**Mus musculus Vwa2 (von Willebrand factor A domain-containing protein 2)**

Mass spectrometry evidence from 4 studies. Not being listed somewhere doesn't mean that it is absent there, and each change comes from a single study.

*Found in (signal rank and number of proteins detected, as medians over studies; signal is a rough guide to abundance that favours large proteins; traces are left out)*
* anterior presomitic mesoderm | #3200 of 7500 (1 study)
* glomerulus | #3400 of 6200 (2 studies, 1800 to 5000)
* somites | #3800 of 7500 (1 study)
* posterior presomitic mesoderm | #4100 of 7400 (1 study)

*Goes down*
* 4F mini-oocytes (day 21) vs in vivo fully grown oocytes, in oocyte-like cells (mini-oocytes) induced in culture from mouse embryonic stem cells vs fully grown oocytes collected from ovaries of mice: 6.9× (n=3)